# JEQ12_004295 (Rab GDP dissociation inhibitor) in Ovis aries

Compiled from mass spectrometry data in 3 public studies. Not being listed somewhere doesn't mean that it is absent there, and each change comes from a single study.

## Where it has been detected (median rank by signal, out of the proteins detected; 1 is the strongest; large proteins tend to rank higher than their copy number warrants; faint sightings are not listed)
• lymphatic muscle cells  no. 77 of 770 (1 study)
• liver  no. 210 of 4800 (1 study)

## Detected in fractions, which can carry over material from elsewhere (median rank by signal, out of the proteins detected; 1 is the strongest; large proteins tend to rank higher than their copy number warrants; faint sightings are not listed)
• amniotic epithelial cells, microvesicle-depleted culture medium  no. 150 of 2100 (1 study)
• amniotic epithelial cells, culture medium  no. 320 of 2400 (1 study)